Mycolicibacterium smegmatis ligA – DNA ligase A

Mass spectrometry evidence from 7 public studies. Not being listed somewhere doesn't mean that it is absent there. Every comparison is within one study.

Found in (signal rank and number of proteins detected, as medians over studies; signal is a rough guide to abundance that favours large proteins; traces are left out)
- cultured cells; no. 440 of 3200 (6 studies, 160 to 810)

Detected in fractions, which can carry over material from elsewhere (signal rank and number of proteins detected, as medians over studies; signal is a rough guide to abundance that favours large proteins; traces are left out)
- cultured cells, ribosomes; no. 170 of 3100 (1 study)
- cultured cells, soluble fraction; no. 240 of 1600 (1 study)